Uridine phosphorylase (udp), Escherichia coli [P12758]

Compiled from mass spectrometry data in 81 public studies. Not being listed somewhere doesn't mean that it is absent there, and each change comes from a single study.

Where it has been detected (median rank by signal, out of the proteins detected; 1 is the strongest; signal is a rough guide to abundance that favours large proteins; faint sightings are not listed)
- adhered cells — no. 50 of 1000 (1 study)
- cultured cells (Escherichia coli with Eggerthella lenta) — no. 85 of 1300 (1 study)
- cultured cells (Escherichia coli with Escherichia phage hildybeyeler) — no. 140 of 2400 (1 study)
- cultured cells (Escherichia coli with Escherichia virus T7) — no. 260 of 2700 (1 study)
- cultured cells — no. 210 of 1600 (68 studies, middle half 150 to 320)
- biofilm — no. 240 of 2100 (2 studies, 130 to 340)
- cultured cells (Escherichia coli with Piromyces finnis) — no. 230 of 1600 (1 study)
- SNU-C5 cells (Homo sapiens with Escherichia coli) — no. 5400 of 9100 (1 study)

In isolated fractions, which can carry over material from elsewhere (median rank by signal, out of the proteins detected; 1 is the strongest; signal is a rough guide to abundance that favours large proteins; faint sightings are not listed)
- cultured cells, soluble high molecular weight fraction — no. 110 of 1800 (1 study)
- cultured cells, soluble fraction — no. 180 of 2100 (1 study)
- cultured cells, 20S particles — no. 160 of 1100 (1 study)
- cultured cells, 30S ribosomal particles — no. 240 of 1000 (1 study)
- culture medium (Escherichia phage lambda with Escherichia coli) — no. 290 of 1500 (1 study)
- cultured cells, insoluble fraction — no. 330 of 1900 (3 studies, 270 to 370)
- cultured cells, 40S particles — no. 280 of 1000 (1 study)

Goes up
- Escherichia coli K-12 cells; editing-deficient IleRS vs wild-type IleRS, both with clpB deletion and norvaline added: 1.7× (n=4)
- Escherichia coli K-12 cells; norvaline added vs no addition, editing-deficient IleRS with clpB deletion: 1.5× (n=4)
- Escherichia coli K-12 cells; valine added vs no addition, editing-deficient IleRS: 1.5× (n=4)
- Escherichia coli K-12 cells; norvaline added vs no addition, editing-deficient IleRS: 1.6× (n=4)
- Escherichia coli K-12 cultures grown in LB; carbon starvation (4 h in M9 salts without carbon) vs exponential growth in LB: 2.6× (n=2)
- Escherichia coli K-12 DH5α cells grown in M9LB medium; early stationary phase vs exponential phase: 1.4× (n=3)
- Escherichia coli K-12 MG1655 cultures; 5x rnpA49 amplification vs rnpA49 parent, both at 40 C: 1.4× (n=2)
- Escherichia coli K-12 MG1655 cultures in minimal medium; 0.95 mM glyphosate added at 4 h (acute) vs vehicle control: 1.7× (n=3)
- engineered fermentation-deficient Escherichia coli CM15 strain expressing the rBOX fatty-alcohol pathway, grown on glucose in M9 medium; evolved clones after 18 rounds of adaptive evolution vs starting unevolved strain: 7.8× (n=3)
- human SNU-C5 colorectal cancer cells; EPEC-0 infection (2 h) vs uninfected: 8.9× (n=2)
- human SNU-C5 colorectal cancer cells; EPEC-1 infection (2 h) vs uninfected: 45× (n=2)
- human SNU-C5 colorectal cancer cells; EPEC-2 infection (2 h) vs uninfected: 36× (n=2)
- human SNU-C5 colorectal cancer cells; EPEC-1 TirAA infection (2 h) vs uninfected: 57× (n=2)

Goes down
- Escherichia coli cells; pta mutant vs wild type: 1.7× (n=3)
- Escherichia coli BW25113 cultures; CP4-57 prophage deletion vs wild type, mid-log in LB: 1.5× (n=3)
- Escherichia coli BW25113 cultures; ssrA deletion vs wild type, mid-log in LB: 1.7× (n=3)
- Escherichia coli MG1655 cultures; ssrA deletion vs wild type, mid-log in LB: 1.5× (n=3)
- Escherichia coli K-12 cells growing in LB; 90 min outgrowth vs stationary phase (0 min): 4.3× (n=2)
- extraintestinal pathogenic Escherichia coli strain UTI89 grown in LB to mid-log phase; miaA deletion vs wild type: 2.1× (n=3)
- Escherichia coli K-12 MG1655 cells grown in Gutnick minimal medium and nitrogen-starved for 24 h; hfq deletion vs wild type: 1.6× (n=3)
- Escherichia coli ATCC 25922 grown to early stationary phase in Mueller-Hinton broth; nitroxoline-resistant mutant M10 vs wild type: 2.1× (n=4)

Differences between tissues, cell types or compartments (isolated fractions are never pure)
- Escherichia coli cultured cells; outer membrane vesicles vs parent whole bacteria: 7.7× lower (n=3)